Slc22a1 – Solute carrier family 22 member 1, Mus musculus

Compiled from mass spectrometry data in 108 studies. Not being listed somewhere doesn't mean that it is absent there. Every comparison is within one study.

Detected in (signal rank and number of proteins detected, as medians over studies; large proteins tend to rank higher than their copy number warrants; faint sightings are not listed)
kidney tubules — rank 160 of 6100 (2 studies, 160 to 170)
kidney — rank 1100 of 5100 (25 studies, middle half 790 to 1500)
glomerulus — rank 1000 of 4100 (4 studies, 670 to 1600)
liver — rank 1600 of 5100 (74 studies, middle half 1300 to 2100)
kidney cortex — rank 970 of 1700 (1 study)
hepatocytes — rank 1800 of 5300 (4 studies, 1200 to 3800)
tendon — rank 1200 of 2300 (1 study)
primary hepatocytes — rank 1900 of 4900 (2 studies, 950 to 2800)
muscle — rank 2000 of 3500 (1 study)
kidney glomerulus — rank 4700 of 8800 (1 study)
small intestine — rank 4500 of 6900 (1 study)

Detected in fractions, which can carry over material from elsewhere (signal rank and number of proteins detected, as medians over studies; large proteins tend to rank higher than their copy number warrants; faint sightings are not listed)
kidney, integral membranes — rank 310 of 1700 (1 study)
liver, cytoplasm — rank 1100 of 6600 (1 study)

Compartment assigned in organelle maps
plasma membrane — liver

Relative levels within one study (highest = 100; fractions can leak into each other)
kidney 100, liver 74, brain 11
kidney 100
kidney 100, liver 54, brain 21
kidney 100, liver 46

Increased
kidney of C57BL/6J mice | 4 weeks vs 1 week of age | 6.9-fold (n=10)
liver of male C57BL/6 mice | NPLC0393 vs no NPLC0393, both with CCl4 | 1.6-fold (n=3)
liver of C57BL/6J mice | 4 weeks vs 1 week of age | 5.7-fold (n=10)
liver of aged male C57BL/6J mice | polypharmacy vs untreated control | 1.8-fold (n=8)
cytoplasmic fraction of livers from 3-month-old C57BL/6 mice | p62 S351A knock-in vs p62 wild type, both with hepatocyte Atg7 knockout | 2.7-fold
cytoplasmic fraction of livers from 3-month-old C57BL/6 mice | p62 T352A knock-in vs p62 wild type, both with hepatocyte Atg7 knockout | 3.4-fold

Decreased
kidney of adult mice | unilateral ureteral obstruction vs sham operation | 7.8-fold (n=5)
kidney of adult male C57BL/6 mice | sepsis-associated acute kidney injury vs sepsis without kidney injury, both 24 h after LPS | 2.1-fold (n=6)
kidney of male mice | ischemia-reperfusion injury vs sham, both on control diet | 1.9-fold (n=3)
kidney of mice with hepatocyte-specific Uox deletion and control mice | liver-specific Uox knockout vs control | 1.6-fold (n=6)
mitochondria isolated from liver of adult C3H/HeJ mice | DEN-induced tumor vs saline-treated liver | 3.7-fold (n=8)
liver of C57BL/6N-background mice | Apc/Smad4 intestinal cancer cachexia vs wild-type littermates, females | 2.3-fold (n=2)
liver of C57BL/6N-background mice | Apc/Smad4 intestinal cancer cachexia vs wild-type littermates, males | 1.8-fold (n=2)
liver of BALB/c nude mice | SEKI melanoma xenograft cachexia vs tumour-free controls, females | 2.5-fold (n=2)
liver of BALB/c nude mice | SEKI melanoma xenograft cachexia vs tumour-free controls, males | 2.5-fold (n=2)
liver of male C57BL/6 mice | CCl4 vs olive oil control | 2-fold (n=3)
ultrapure mitochondria isolated from liver of adult male C57BL/6N mice on a chow diet | IMT vs vehicle, both on a chow diet | 1.8-fold (n=3)
livers of adult female mice after 24 h fasting | hepatocyte Tsc1 knockout vs wild type | 1.6-fold (n=4)
livers of adult female mice after 24 h fasting | hepatocyte Tsc1 knockout with RagA GTP vs wild type | 3.7-fold (n=4)
liver of mice | liver-specific Lonp1 knockout vs wild type | 2.3-fold (n=3)
cytoplasmic fraction of livers from 3-month-old C57BL/6 mice | hepatocyte-specific Atg7 knockout vs control | 4-fold

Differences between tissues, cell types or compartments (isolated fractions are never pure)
Mus musculus | kidney vs brain | 9.4-fold higher (n=2)
Mus musculus | kidney vs brain | 4.7-fold higher (n=2)
hepatocytes sorted by CD73 and E-cadherin from mouse liver | lobule layer 8 vs lobule layer 1 | 52-fold lower (n=5)
Mus musculus | liver vs brain | 7-fold higher (n=2)
Mus musculus | liver vs brain | 2.6-fold higher (n=2)
Mus musculus | lung vs kidney | quantified only in kidney (n=3)
Mus musculus membranes | lung vs liver | quantified only in Liver untreated (n=3)